## Dynactin subunit 2-like isoform 1 (H671_1g1559), Cricetulus griseus

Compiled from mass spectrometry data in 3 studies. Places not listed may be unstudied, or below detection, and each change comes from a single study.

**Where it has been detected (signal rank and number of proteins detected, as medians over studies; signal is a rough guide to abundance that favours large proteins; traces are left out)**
* CHO cells; rank 430 of 1100 (1 study)
* V79 cells; rank 610 of 2200 (1 study)

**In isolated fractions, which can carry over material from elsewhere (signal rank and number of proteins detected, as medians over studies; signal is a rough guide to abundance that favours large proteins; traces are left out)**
* CHO cells, subcellular fractions pooled; rank 500 of 4600 (1 study)